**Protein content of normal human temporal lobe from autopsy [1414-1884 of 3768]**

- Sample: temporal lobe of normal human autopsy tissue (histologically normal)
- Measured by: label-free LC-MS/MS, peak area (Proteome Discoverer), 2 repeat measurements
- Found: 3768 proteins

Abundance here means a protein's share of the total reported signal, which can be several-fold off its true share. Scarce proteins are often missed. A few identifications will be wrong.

| Rank | Gene | Accession | Amount (ppm) | Detected in |
| --- | --- | --- | --- | --- |
| 1414 | EHD2 | Q9NZN4 | 45 | 2/2 |
| 1415 | DBNL | Q9UJU6 | 45 | 2/2 |
| 1416 | RPS7 | P62081 | 44 | 2/2 |
| 1417 | NARS1 | O43776 | 44 | 2/2 |
| 1418 | CRKL | P46109 | 44 | 2/2 |
| 1419 | WDR44 | Q5JSH3 | 44 | 2/2 |
| 1420 | PSMB4 | P28070 | 44 | 2/2 |
| 1421 | ATAD3A | Q9NVI7 | 44 | 2/2 |
| 1422 | ATCAY | Q86WG3 | 44 | 2/2 |
| 1423 | CNPY2 | Q9Y2B0 | 44 | 2/2 |
| 1424 | ACO1 | P21399 | 44 | 2/2 |
| 1425 | FAU | P62861 | 44 | 2/2 |
| 1426 | FRRS1L | Q9P0K9 | 44 | 2/2 |
| 1427 | STRAP | Q9Y3F4 | 44 | 2/2 |
| 1428 | CCDC92 | Q53HC0 | 44 | 1/2 |
| 1429 | CYTH2 | Q99418 | 44 | 2/2 |
| 1430 | INPP1 | P49441 | 44 | 2/2 |
| 1431 | LLGL1 | Q15334 | 44 | 2/2 |
| 1432 | SMAP1 | Q8IYB5 | 44 | 2/2 |
| 1433 | NIT1 | Q86X76 | 43 | 2/2 |
| 1434 | GCLM | P48507 | 43 | 2/2 |
| 1435 | ILF3 | Q12906 | 43 | 2/2 |
| 1436 | CNN3 | Q15417 | 43 | 2/2 |
| 1437 | ACAA2 | P42765 | 43 | 2/2 |
| 1438 | RPL26 | P61254 | 43 | 2/2 |
| 1439 | EEA1 | Q15075 | 43 | 2/2 |
| 1440 | GPS1 | Q13098 | 43 | 2/2 |
| 1441 | SEPTIN10 | Q9P0V9 | 43 | 2/2 |
| 1442 | ERC2 | O15083 | 43 | 2/2 |
| 1443 | PACS1 | Q6VY07 | 43 | 2/2 |
| 1444 | DNAJB1 | P25685 | 43 | 2/2 |
| 1445 | RHOT1 | Q8IXI2 | 43 | 2/2 |
| 1446 | AGAP2 | Q99490 | 43 | 2/2 |
| 1447 | ELAVL4 | P26378 | 43 | 2/2 |
| 1448 | CMBL | Q96DG6 | 43 | 2/2 |
| 1449 | ARHGEF2 | Q92974 | 43 | 2/2 |
| 1450 | KYAT3 | Q6YP21 | 43 | 2/2 |
| 1451 | ACBD7 | Q8N6N7 | 43 | 2/2 |
| 1452 | RPS9 | P46781 | 43 | 2/2 |
| 1453 | NLGN2 | Q8NFZ4 | 43 | 2/2 |
| 1454 | PSMB2 | P49721 | 43 | 2/2 |
| 1455 | FDPS | P14324 | 42 | 2/2 |
| 1456 | RPL26L1 | Q9UNX3 | 42 | 1/2 |
| 1457 | RPS14 | P62263 | 42 | 2/2 |
| 1458 | ARFGAP1 | Q8N6T3 | 42 | 2/2 |
| 1459 | MMUT | P22033 | 42 | 2/2 |
| 1460 | LSM1 | O15116 | 42 | 2/2 |
| 1461 | MTCL3 | Q5TF21 | 42 | 2/2 |
| 1462 | ETFDH | Q16134 | 42 | 2/2 |
| 1463 | CA4 | P22748 | 42 | 2/2 |
| 1464 | LYRM4 | Q9HD34 | 42 | 2/2 |
| 1465 | BDH2 | Q9BUT1 | 42 | 2/2 |
| 1466 | TECR | Q9NZ01 | 42 | 2/2 |
| 1467 | NUDT21 | O43809 | 42 | 2/2 |
| 1468 | SPP1 | P10451 | 42 | 2/2 |
| 1469 | TMEM11 | P17152 | 42 | 2/2 |
| 1470 | ANKS1B | Q7Z6G8 | 41 | 2/2 |
| 1471 | ABLIM1 | O14639 | 41 | 2/2 |
| 1472 | VPS26A | O75436 | 41 | 2/2 |
| 1473 | PTPN11 | Q06124 | 41 | 2/2 |
| 1474 | ITSN1 | Q15811 | 41 | 2/2 |
| 1475 | LRRC59 | Q96AG4 | 41 | 2/2 |
| 1476 | ILVBL | A1L0T0 | 41 | 2/2 |
| 1477 | LGI1 | O95970 | 41 | 2/2 |
| 1478 | DGKB | Q9Y6T7 | 41 | 2/2 |
| 1479 | PPFIA2 | O75334 | 41 | 2/2 |
| 1480 | ARPC5 | O15511 | 41 | 1/2 |
| 1481 | SORD | Q00796 | 41 | 2/2 |
| 1482 | PSMA8 | Q8TAA3 | 41 | 2/2 |
| 1483 | PIP5K1C | O60331 | 40 | 2/2 |
| 1484 | CUTA | O60888 | 40 | 2/2 |
| 1485 | MIPEP | Q99797 | 40 | 1/2 |
| 1486 | SLC6A1 | P30531 | 40 | 2/2 |
| 1487 | AGT | P01019 | 40 | 2/2 |
| 1488 | PHPT1 | Q9NRX4 | 40 | 2/2 |
| 1489 | PPFIA4 | O75335 | 40 | 2/2 |
| 1490 | REEP5 | Q00765 | 40 | 2/2 |
| 1491 | KHDRBS3 | O75525 | 40 | 1/2 |
| 1492 | MADD | Q8WXG6 | 40 | 2/2 |
| 1493 | SCN2B | O60939 | 40 | 2/2 |
| 1494 | GMFG | O60234 | 40 | 1/2 |
| 1495 | RUVBL1 | Q9Y265 | 40 | 2/2 |
| 1496 | TXNRD1 | Q16881 | 40 | 2/2 |
| 1497 | CARHSP1 | Q9Y2V2 | 40 | 1/2 |
| 1498 | USO1 | O60763 | 40 | 2/2 |
| 1499 | CLIP2 | Q9UDT6 | 40 | 2/2 |
| 1500 | PTGR1 | Q14914 | 40 | 2/2 |
| 1501 | FECH | P22830 | 40 | 2/2 |
| 1502 | RPL3 | P39023 | 40 | 2/2 |
| 1503 | MT1H | P80294 | 40 | 2/2 |
| 1504 | CLIC4 | Q9Y696 | 40 | 2/2 |
| 1505 | GSS | P48637 | 40 | 2/2 |
| 1506 | ERMN | Q8TAM6 | 40 | 2/2 |
| 1507 | FAM162A | Q96A26 | 40 | 2/2 |
| 1508 | AFG2A | Q8NB90 | 40 | 2/2 |
| 1509 | PSMB3 | P49720 | 40 | 2/2 |
| 1510 | RPL35 | P42766 | 40 | 1/2 |
| 1511 | GSTT2B | P0CG30 | 40 | 2/2 |
| 1512 | VGF | O15240 | 40 | 2/2 |
| 1513 | CAMK1D | Q8IU85 | 40 | 2/2 |
| 1514 | PCYOX1 | Q9UHG3 | 39 | 2/2 |
| 1515 | DNAJC25 | Q9H1X3 | 39 | 2/2 |
| 1516 | SPART | Q8N0X7 | 39 | 2/2 |
| 1517 | DNAJC11 | Q9NVH1 | 39 | 2/2 |
| 1518 | RPS6KA2 | Q15349 | 39 | 2/2 |
| 1519 | C1QC | P02747 | 39 | 2/2 |
| 1520 | PRXL2A | Q9BRX8 | 39 | 2/2 |
| 1521 | SCN9A | Q15858 | 39 | 2/2 |
| 1522 | UPF1 | Q92900 | 39 | 2/2 |
| 1523 | LPCAT1 | Q8NF37 | 39 | 2/2 |
| 1524 | TBC1D24 | Q9ULP9 | 39 | 2/2 |
| 1525 | CAPG | P40121 | 39 | 2/2 |
| 1526 | SLC2A13 | Q96QE2 | 39 | 2/2 |
| 1527 | PRELP | P51888 | 39 | 2/2 |
| 1528 | ELAVL3 | Q14576 | 39 | 2/2 |
| 1529 | OGA | O60502 | 39 | 2/2 |
| 1530 | RAPGEF2 | Q9Y4G8 | 39 | 2/2 |
| 1531 | TNPO2 | O14787 | 39 | 2/2 |
| 1532 | RPS4Y1 | P22090 | 39 | 2/2 |
| 1533 | PTK2B | Q14289 | 39 | 2/2 |
| 1534 | EIF5 | P55010 | 39 | 1/2 |
| 1535 | FKBP4 | Q02790 | 39 | 2/2 |
| 1536 | KIF21A | Q7Z4S6 | 39 | 2/2 |
| 1537 | RPL19 | P84098 | 39 | 2/2 |
| 1538 | MGST1 | P10620 | 39 | 2/2 |
| 1539 | MYO5B | Q9ULV0 | 39 | 2/2 |
| 1540 | RUFY1 | Q96T51 | 39 | 2/2 |
| 1541 | ROGDI | Q9GZN7 | 39 | 2/2 |
| 1542 | DDX39A | O00148 | 38 | 2/2 |
| 1543 | RPS15A | P62244 | 38 | 2/2 |
| 1544 | MBLAC2 | Q68D91 | 38 | 2/2 |
| 1545 | PRKAR1A | P10644 | 38 | 2/2 |
| 1546 | RPL18 | Q07020 | 38 | 2/2 |
| 1547 | SCAI | Q8N9R8 | 38 | 2/2 |
| 1548 | RPS4X | P62701 | 38 | 2/2 |
| 1549 | NFS1 | Q9Y697 | 38 | 2/2 |
| 1550 | ARHGEF7 | Q14155 | 38 | 2/2 |
| 1551 | SORBS1 | Q9BX66 | 38 | 2/2 |
| 1552 | COL1A1 | P02452 | 38 | 2/2 |
| 1553 | VARS1 | P26640 | 38 | 2/2 |
| 1554 | MAP2K4 | P45985 | 38 | 2/2 |
| 1555 | APPL1 | Q9UKG1 | 38 | 2/2 |
| 1556 | UFD1 | Q92890 | 38 | 2/2 |
| 1557 | VPS51 | Q9UID3 | 38 | 2/2 |
| 1558 | BAG6 | P46379 | 38 | 2/2 |
| 1559 | CLGN | O14967 | 38 | 1/2 |
| 1560 | FGA | P02671 | 37 | 2/2 |
| 1561 | ARL2 | P36404 | 37 | 2/2 |
| 1562 | MCCC2 | Q9HCC0 | 37 | 2/2 |
| 1563 | NDUFB2 | O95178 | 37 | 2/2 |
| 1564 | RPS19 | P39019 | 37 | 2/2 |
| 1565 | PTPRD | P23468 | 37 | 2/2 |
| 1566 | RPL4 | P36578 | 37 | 2/2 |
| 1567 | GUK1 | Q16774 | 37 | 2/2 |
| 1568 | COMMD2 | Q86X83 | 37 | 1/2 |
| 1569 | PITHD1 | Q9GZP4 | 37 | 2/2 |
| 1570 | AGL | P35573 | 37 | 2/2 |
| 1571 | AP3M1 | Q9Y2T2 | 37 | 2/2 |
| 1572 | NQO1 | P15559 | 37 | 2/2 |
| 1573 | SBDS | Q9Y3A5 | 37 | 2/2 |
| 1574 | RALB | P11234 | 37 | 2/2 |
| 1575 | RUFY2 | Q8WXA3 | 37 | 1/2 |
| 1576 | CAPNS2 | Q96L46 | 37 | 1/2 |
| 1577 | SRC | P12931 | 37 | 2/2 |
| 1578 | FABP7 | O15540 | 37 | 2/2 |
| 1579 | HSD17B10 | Q99714 | 37 | 2/2 |
| 1580 | DTNB | O60941 | 37 | 2/2 |
| 1581 | CCK | P06307 | 37 | 2/2 |
| 1582 | LAP3 | P28838 | 36 | 2/2 |
| 1583 | ATG3 | Q9NT62 | 36 | 2/2 |
| 1584 | ABI1 | Q8IZP0 | 36 | 2/2 |
| 1585 | LINGO1 | Q96FE5 | 36 | 2/2 |
| 1586 | NT5DC3 | Q86UY8 | 36 | 2/2 |
| 1587 | SACM1L | Q9NTJ5 | 36 | 2/2 |
| 1588 | U2AF2 | P26368 | 36 | 2/2 |
| 1589 | RPS27 | P42677 | 36 | 2/2 |
| 1590 | RPS27L | Q71UM5 | 36 | 2/2 |
| 1591 | RPL27A | P46776 | 36 | 2/2 |
| 1592 | CTTN | Q14247 | 36 | 2/2 |
| 1593 | CAST | P20810 | 36 | 2/2 |
| 1594 | CAMK4 | Q16566 | 36 | 2/2 |
| 1595 | OSTF1 | Q92882 | 36 | 2/2 |
| 1596 | TRIM3 | O75382 | 36 | 2/2 |
| 1597 | NPY | P01303 | 36 | 2/2 |
| 1598 | TTC17 | Q96AE7 | 36 | 1/2 |
| 1599 | ARMC1 | Q9NVT9 | 36 | 2/2 |
| 1600 | EXOC3L4 | Q17RC7 | 35 | 1/2 |
| 1601 | GUCY1B1 | Q02153 | 35 | 2/2 |
| 1602 | CAMKK1 | Q8N5S9 | 35 | 2/2 |
| 1603 | PPM1H | Q9ULR3 | 35 | 2/2 |
| 1604 | RPL17 | P18621 | 35 | 2/2 |
| 1605 | CHCHD3 | Q9NX63 | 35 | 2/2 |
| 1606 | RPS11 | P62280 | 35 | 1/2 |
| 1607 | PFDN6 | O15212 | 35 | 2/2 |
| 1608 | ARHGEF11 | O15085 | 35 | 2/2 |
| 1609 | PTPN23 | Q9H3S7 | 35 | 2/2 |
| 1610 | DEFA3 | P59666 | 35 | 2/2 |
| 1611 | DAB2IP | Q5VWQ8 | 35 | 2/2 |
| 1612 | TIMM50 | Q3ZCQ8 | 35 | 2/2 |
| 1613 | SEMA4D | Q92854 | 35 | 2/2 |
| 1614 | ARMC10 | Q8N2F6 | 35 | 2/2 |
| 1615 | CMAS | Q8NFW8 | 35 | 2/2 |
| 1616 | ME1 | P48163 | 34 | 2/2 |
| 1617 | ESRP1 | Q6NXG1 | 34 | 2/2 |
| 1618 | ESRP2 | Q9H6T0 | 34 | 2/2 |
| 1619 | PZP | P20742 | 34 | 2/2 |
| 1620 | DCTN3 | O75935 | 34 | 2/2 |
| 1621 | CACNG3 | O60359 | 34 | 2/2 |
| 1622 | CAPNS1 | P04632 | 34 | 2/2 |
| 1623 | ADAM23 | O75077 | 34 | 2/2 |
| 1624 | BCKDHB | P21953 | 34 | 2/2 |
| 1625 | MINK1 | Q8N4C8 | 34 | 2/2 |
| 1626 | TERF2IP | Q9NYB0 | 34 | 2/2 |
| 1627 | FMNL2 | Q96PY5 | 34 | 2/2 |
| 1628 | NRXN3 | Q9Y4C0 | 34 | 2/2 |
| 1629 | HUWE1 | Q7Z6Z7 | 34 | 2/2 |
| 1630 | M6PR | P20645 | 34 | 2/2 |
| 1631 | RPS10 | P46783 | 34 | 2/2 |
| 1632 | PGP | A6NDG6 | 34 | 2/2 |
| 1633 | DNAH17 | Q9UFH2 | 34 | 1/2 |
| 1634 | SRGAP3 | O43295 | 34 | 2/2 |
| 1635 | DCXR | Q7Z4W1 | 34 | 2/2 |
| 1636 | OXSR1 | O95747 | 33 | 2/2 |
| 1637 | PEPD | P12955 | 33 | 2/2 |
| 1638 | PTBP2 | Q9UKA9 | 33 | 2/2 |
| 1639 | COA6 | Q5JTJ3 | 33 | 2/2 |
| 1640 | SND1 | Q7KZF4 | 33 | 2/2 |
| 1641 | SPTBN4 | Q9H254 | 33 | 2/2 |
| 1642 | SPG7 | Q9UQ90 | 33 | 2/2 |
| 1643 | DNPH1 | O43598 | 33 | 2/2 |
| 1644 | RPS17 | P08708 | 33 | 2/2 |
| 1645 | SDR39U1 | Q9NRG7 | 33 | 2/2 |
| 1646 | MFN2 | O95140 | 33 | 2/2 |
| 1647 | COPG2 | Q9UBF2 | 33 | 2/2 |
| 1648 | PALLD | Q8WX93 | 33 | 1/2 |
| 1649 | MYPN | Q86TC9 | 33 | 1/2 |
| 1650 | TMPO | P42167 | 33 | 2/2 |
| 1651 | UBA3 | Q8TBC4 | 33 | 2/2 |
| 1652 | C1QBP | Q07021 | 33 | 2/2 |
| 1653 | SEC14L2 | O76054 | 33 | 2/2 |
| 1654 | HIBCH | Q6NVY1 | 33 | 2/2 |
| 1655 | NCS1 | P62166 | 33 | 2/2 |
| 1656 | WASF1 | Q92558 | 33 | 2/2 |
| 1657 | UBXN6 | Q9BZV1 | 33 | 2/2 |
| 1658 | PTGES2 | Q9H7Z7 | 33 | 2/2 |
| 1659 | RCN2 | Q14257 | 33 | 2/2 |
| 1660 | CETN2 | P41208 | 33 | 2/2 |
| 1661 | ERO1A | Q96HE7 | 33 | 2/2 |
| 1662 | UBQLN1 | Q9UMX0 | 33 | 2/2 |
| 1663 | CHGA | P10645 | 33 | 2/2 |
| 1664 | FERMT2 | Q96AC1 | 33 | 1/2 |
| 1665 | COPZ1 | P61923 | 33 | 2/2 |
| 1666 | TMEM109 | Q9BVC6 | 33 | 1/2 |
| 1667 | TNPO1 | Q92973 | 33 | 2/2 |
| 1668 | SIPA1L2 | Q9P2F8 | 33 | 1/2 |
| 1669 | IPO7 | O95373 | 33 | 2/2 |
| 1670 | KIAA1217 | Q5T5P2 | 33 | 2/2 |
| 1671 | SCAMP3 | O14828 | 32 | 2/2 |
| 1672 | SORT1 | Q99523 | 32 | 2/2 |
| 1673 | MARCKSL1 | P49006 | 32 | 2/2 |
| 1674 | GABRG2 | P18507 | 32 | 2/2 |
| 1675 | TBCD | Q9BTW9 | 32 | 2/2 |
| 1676 | AKAP7 | Q9P0M2 | 32 | 2/2 |
| 1677 | IVD | P26440 | 32 | 2/2 |
| 1678 | PRKRA | O75569 | 32 | 2/2 |
| 1679 | PFN2 | P35080 | 32 | 2/2 |
| 1680 | GABBR1 | Q9UBS5 | 32 | 2/2 |
| 1681 | SLC6A8 | P48029 | 32 | 2/2 |
| 1682 | CAMK1 | Q14012 | 32 | 2/2 |
| 1683 | PARP1 | P09874 | 32 | 2/2 |
| 1684 | GBA3 | Q9H227 | 32 | 1/2 |
| 1685 | WDR37 | Q9Y2I8 | 32 | 2/2 |
| 1686 | GRIPAP1 | Q4V328 | 32 | 2/2 |
| 1687 | ANXA7 | P20073 | 32 | 2/2 |
| 1688 | VPS45 | Q9NRW7 | 32 | 2/2 |
| 1689 | FMNL3 | Q8IVF7 | 32 | 2/2 |
| 1690 | RAB27A | P51159 | 32 | 2/2 |
| 1691 | FMN2 | Q9NZ56 | 31 | 2/2 |
| 1692 | ASPSCR1 | Q9BZE9 | 31 | 2/2 |
| 1693 | COL1A2 | P08123 | 31 | 2/2 |
| 1694 | PCBD1 | P61457 | 31 | 2/2 |
| 1695 | RHEB | Q15382 | 31 | 2/2 |
| 1696 | RPN2 | P04844 | 31 | 2/2 |
| 1697 | COPS2 | P61201 | 31 | 2/2 |
| 1698 | LRRC47 | Q8N1G4 | 31 | 2/2 |
| 1699 | HNRNPA0 | Q13151 | 31 | 2/2 |
| 1700 | PPP1R9B | Q96SB3 | 31 | 2/2 |
| 1701 | RABGGTA | Q92696 | 31 | 2/2 |
| 1702 | H1-0 | P07305 | 31 | 1/2 |
| 1703 | LRP1 | Q07954 | 31 | 2/2 |
| 1704 | HIGD2A | Q9BW72 | 31 | 1/2 |
| 1705 | DST | Q03001 | 31 | 2/2 |
| 1706 | TOM1 | O60784 | 31 | 2/2 |
| 1707 | GGCT | O75223 | 31 | 2/2 |
| 1708 | LAMTOR5 | O43504 | 31 | 1/2 |
| 1709 | RPS23 | P62266 | 31 | 2/2 |
| 1710 | PSMC3 | P17980 | 31 | 2/2 |
| 1711 | SH3GLB1 | Q9Y371 | 31 | 2/2 |
| 1712 | IARS2 | Q9NSE4 | 31 | 2/2 |
| 1713 | MVP | Q14764 | 31 | 2/2 |
| 1714 | HYCC2 | Q8IXS8 | 30 | 2/2 |
| 1715 | SEC23A | Q15436 | 30 | 2/2 |
| 1716 | RIDA | P52758 | 30 | 1/2 |
| 1717 | ABLIM2 | Q6H8Q1 | 30 | 2/2 |
| 1718 | CHMP6 | Q96FZ7 | 30 | 2/2 |
| 1719 | PTK2 | Q05397 | 30 | 2/2 |
| 1720 | GSTT1 | P30711 | 30 | 2/2 |
| 1721 | SOD2 | P04179 | 30 | 2/2 |
| 1722 | MBOAT7 | Q96N66 | 30 | 2/2 |
| 1723 | IARS1 | P41252 | 30 | 2/2 |
| 1724 | SHTN1 | A0MZ66 | 30 | 2/2 |
| 1725 | LAMTOR3 | Q9UHA4 | 30 | 2/2 |
| 1726 | PRKAA2 | P54646 | 30 | 2/2 |
| 1727 | PFAS | O15067 | 30 | 2/2 |
| 1728 | YKT6 | O15498 | 30 | 2/2 |
| 1729 | RPL15 | P61313 | 30 | 2/2 |
| 1730 | MAPK8IP3 | Q9UPT6 | 30 | 2/2 |
| 1731 | NRBP1 | Q9UHY1 | 30 | 2/2 |
| 1732 | ROCK1 | Q13464 | 30 | 2/2 |
| 1733 | NAPRT | Q6XQN6 | 30 | 1/2 |
| 1734 | UBXN1 | Q04323 | 30 | 2/2 |
| 1735 | EIF3A | Q14152 | 30 | 2/2 |
| 1736 | CPNE1 | Q99829 | 30 | 2/2 |
| 1737 | HSPA13 | P48723 | 30 | 2/2 |
| 1738 | ATOX1 | O00244 | 29 | 2/2 |
| 1739 | PTP4A1 | Q93096 | 29 | 1/2 |
| 1740 | TRIO | O75962 | 29 | 2/2 |
| 1741 | JAM3 | Q9BX67 | 29 | 2/2 |
| 1742 | RASAL2 | Q9UJF2 | 29 | 2/2 |
| 1743 | NDRG1 | Q92597 | 29 | 2/2 |
| 1744 | PCCA | P05165 | 29 | 2/2 |
| 1745 | ELAVL2 | Q12926 | 29 | 2/2 |
| 1746 | COPS5 | Q92905 | 29 | 2/2 |
| 1747 | CRAT | P43155 | 29 | 2/2 |
| 1748 | DDX3Y | O15523 | 29 | 2/2 |
| 1749 | EIF3J | O75822 | 29 | 2/2 |
| 1750 | ATL2 | Q8NHH9 | 29 | 2/2 |
| 1751 | ADISSP | Q9GZN8 | 29 | 2/2 |
| 1752 | CHCHD6 | Q9BRQ6 | 29 | 2/2 |
| 1753 | FAM241B | Q96D05 | 29 | 2/2 |
| 1754 | PSMD8 | P48556 | 29 | 2/2 |
| 1755 | RAB3GAP1 | Q15042 | 29 | 2/2 |
| 1756 | TSC22D2 | O75157 | 28 | 2/2 |
| 1757 | NUDCD2 | Q8WVJ2 | 28 | 2/2 |
| 1758 | TSN | Q15631 | 28 | 2/2 |
| 1759 | FRZB | Q92765 | 28 | 1/2 |
| 1760 | OPALIN | Q96PE5 | 28 | 2/2 |
| 1761 | CHMP4B | Q9H444 | 28 | 2/2 |
| 1762 | EIPR1 | Q53HC9 | 28 | 2/2 |
| 1763 | MAP7D1 | Q3KQU3 | 28 | 2/2 |
| 1764 | TIPRL | O75663 | 28 | 2/2 |
| 1765 | XPO7 | Q9UIA9 | 28 | 2/2 |
| 1766 | DBT | P11182 | 28 | 2/2 |
| 1767 | RPL28 | P46779 | 28 | 2/2 |
| 1768 | ERC1 | Q8IUD2 | 28 | 2/2 |
| 1769 | PICK1 | Q9NRD5 | 28 | 2/2 |
| 1770 | AGAP1 | Q9UPQ3 | 28 | 2/2 |
| 1771 | HNMT | P50135 | 28 | 2/2 |
| 1772 | CTBP2 | P56545 | 28 | 1/2 |
| 1773 | PTPRN | Q16849 | 28 | 2/2 |
| 1774 | PCLO | Q9Y6V0 | 28 | 2/2 |
| 1775 | ITGAV | P06756 | 28 | 2/2 |
| 1776 | RPL30 | P62888 | 28 | 2/2 |
| 1777 | SCFD1 | Q8WVM8 | 28 | 2/2 |
| 1778 | RGS7BP | Q6MZT1 | 27 | 2/2 |
| 1779 | RPL5 | P46777 | 27 | 2/2 |
| 1780 | PIR | O00625 | 27 | 1/2 |
| 1781 | ESYT2 | A0FGR8 | 27 | 2/2 |
| 1782 | PPP1R21 | Q6ZMI0 | 27 | 2/2 |
| 1783 | AGAP5 | A6NIR3 | 27 | 1/2 |
| 1784 | SH2D5 | Q6ZV89 | 27 | 2/2 |
| 1785 | CYB5R1 | Q9UHQ9 | 27 | 2/2 |
| 1786 | COPG1 | Q9Y678 | 27 | 2/2 |
| 1787 | GSK3B | P49841 | 27 | 2/2 |
| 1788 | TCEAL6 | Q6IPX3 | 27 | 2/2 |
| 1789 | GRK3 | P35626 | 27 | 1/2 |
| 1790 | ATP1B3 | P54709 | 27 | 2/2 |
| 1791 | FLNB | O75369 | 27 | 2/2 |
| 1792 | DRG1 | Q9Y295 | 27 | 2/2 |
| 1793 | AKAP5 | P24588 | 27 | 2/2 |
| 1794 | RDH11 | Q8TC12 | 27 | 2/2 |
| 1795 | AGFG1 | P52594 | 27 | 2/2 |
| 1796 | PSMC4 | P43686 | 27 | 2/2 |
| 1797 | VPS4B | O75351 | 27 | 2/2 |
| 1798 | ERP44 | Q9BS26 | 27 | 2/2 |
| 1799 | POR | P16435 | 27 | 2/2 |
| 1800 | RPL34 | P49207 | 27 | 2/2 |
| 1801 | ERLIN2 | O94905 | 27 | 2/2 |
| 1802 | COPS8 | Q99627 | 27 | 2/2 |
| 1803 | WASL | O00401 | 27 | 2/2 |
| 1804 | ATG7 | O95352 | 27 | 2/2 |
| 1805 | TKFC | Q3LXA3 | 26 | 2/2 |
| 1806 | ACOT8 | O14734 | 26 | 2/2 |
| 1807 | ERI3 | O43414 | 26 | 2/2 |
| 1808 | ABHD14B | Q96IU4 | 26 | 2/2 |
| 1809 | HARS1 | P12081 | 26 | 2/2 |
| 1810 | CUL5 | Q93034 | 26 | 2/2 |
| 1811 | DDX6 | P26196 | 26 | 2/2 |
| 1812 | MLEC | Q14165 | 26 | 2/2 |
| 1813 | JPT1 | Q9UK76 | 26 | 2/2 |
| 1814 | NISCH | Q9Y2I1 | 26 | 2/2 |
| 1815 | GABARAP | O95166 | 26 | 2/2 |
| 1816 | ISCU | Q9H1K1 | 26 | 2/2 |
| 1817 | ATPAF1 | Q5TC12 | 26 | 2/2 |
| 1818 | RASA1 | P20936 | 26 | 2/2 |
| 1819 | PLCD1 | P51178 | 26 | 2/2 |
| 1820 | DIABLO | Q9NR28 | 26 | 2/2 |
| 1821 | KCNMA1 | Q12791 | 26 | 2/2 |
| 1822 | LARS1 | Q9P2J5 | 26 | 2/2 |
| 1823 | PSMD7 | P51665 | 26 | 2/2 |
| 1824 | MCCC1 | Q96RQ3 | 26 | 2/2 |
| 1825 | FSD1L | Q9BXM9 | 26 | 2/2 |
| 1826 | RAB3GAP2 | Q9H2M9 | 26 | 2/2 |
| 1827 | ATP5IF1 | Q9UII2 | 26 | 2/2 |
| 1828 | SYNJ2BP | P57105 | 26 | 2/2 |
| 1829 | QARS1 | P47897 | 26 | 2/2 |
| 1830 | SNX6 | Q9UNH7 | 26 | 2/2 |
| 1831 | EXOC2 | Q96KP1 | 26 | 2/2 |
| 1832 | BCKDHA | P12694 | 26 | 2/2 |
| 1833 | B4GAT1 | O43505 | 26 | 2/2 |
| 1834 | FUS | P35637 | 25 | 2/2 |
| 1835 | MARK2 | Q7KZI7 | 25 | 2/2 |
| 1836 | LRRC53 | A6NM62 | 25 | 1/2 |
| 1837 | AVL9 | Q8NBF6 | 25 | 2/2 |
| 1838 | LAMP1 | P11279 | 25 | 2/2 |
| 1839 | ITPA | Q9BY32 | 25 | 2/2 |
| 1840 | PBXIP1 | Q96AQ6 | 25 | 2/2 |
| 1841 | DPP10 | Q8N608 | 25 | 2/2 |
| 1842 | PCDH7 | O60245 | 25 | 2/2 |
| 1843 | RPL21 | P46778 | 25 | 1/2 |
| 1844 | ARFGEF3 | Q5TH69 | 25 | 2/2 |
| 1845 | HDHD3 | Q9BSH5 | 25 | 2/2 |
| 1846 | TMEM65 | Q6PI78 | 25 | 2/2 |
| 1847 | PGRMC2 | O15173 | 25 | 2/2 |
| 1848 | GCLC | P48506 | 25 | 2/2 |
| 1849 | DLGAP3 | O95886 | 25 | 2/2 |
| 1850 | PSMD12 | O00232 | 25 | 2/2 |
| 1851 | GART | P22102 | 25 | 2/2 |
| 1852 | KTN1 | Q86UP2 | 25 | 2/2 |
| 1853 | TSPAN6 | O43657 | 25 | 1/2 |
| 1854 | WDR33 | Q9C0J8 | 25 | 2/2 |
| 1855 | KIF1A | Q12756 | 25 | 2/2 |
| 1856 | UQCC1 | Q9NVA1 | 25 | 2/2 |
| 1857 | UBL4A | P11441 | 25 | 2/2 |
| 1858 | GRIA1 | P42261 | 25 | 2/2 |
| 1859 | DOC2A | Q14183 | 25 | 2/2 |
| 1860 | CHP1 | Q99653 | 25 | 2/2 |
| 1861 | BIN2 | Q9UBW5 | 25 | 1/2 |
| 1862 | STUB1 | Q9UNE7 | 25 | 2/2 |
| 1863 | SCAMP5 | Q8TAC9 | 25 | 2/2 |
| 1864 | FLNC | Q14315 | 25 | 2/2 |
| 1865 | OGT | O15294 | 25 | 2/2 |
| 1866 | MTFR1L | Q9H019 | 25 | 2/2 |
| 1867 | CASK | O14936 | 25 | 2/2 |
| 1868 | EIF6 | P56537 | 25 | 2/2 |
| 1869 | PDPK1 | O15530 | 25 | 2/2 |
| 1870 | C1QB | P02746 | 25 | 2/2 |
| 1871 | TFAM | Q00059 | 25 | 2/2 |
| 1872 | GLTP | Q9NZD2 | 25 | 2/2 |
| 1873 | KIF21B | O75037 | 25 | 2/2 |
| 1874 | ENPP6 | Q6UWR7 | 24 | 2/2 |
| 1875 | PTGR2 | Q8N8N7 | 24 | 2/2 |
| 1876 | TWF1 | Q12792 | 24 | 2/2 |
| 1877 | MACROH2A2 | Q9P0M6 | 24 | 1/2 |
| 1878 | PPA2 | Q9H2U2 | 24 | 2/2 |
| 1879 | SLC12A2 | P55011 | 24 | 2/2 |
| 1880 | SF3B3 | Q15393 | 24 | 2/2 |
| 1881 | CEP170B | Q9Y4F5 | 24 | 2/2 |
| 1882 | TRIM28 | Q13263 | 24 | 2/2 |
| 1883 | LAMTOR1 | Q6IAA8 | 24 | 2/2 |
| 1884 | PRXL2B | Q8TBF2 | 24 | 2/2 |